**serine-threonine phosophatase 2C (PP2C) (TGGT1_231850), Toxoplasma gondii**

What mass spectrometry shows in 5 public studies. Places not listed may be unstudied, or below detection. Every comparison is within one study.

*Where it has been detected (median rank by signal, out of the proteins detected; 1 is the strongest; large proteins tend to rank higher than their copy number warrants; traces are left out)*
* cultured cells [rank 53 of 2600 (1 study)]
* tachyzoites [rank 91 of 4400 (3 studies, 84 to 110)]

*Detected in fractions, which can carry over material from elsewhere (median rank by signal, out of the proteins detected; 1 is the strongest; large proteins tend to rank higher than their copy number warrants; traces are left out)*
* tachyzoites, secreted proteins [rank 180 of 610 (1 study)]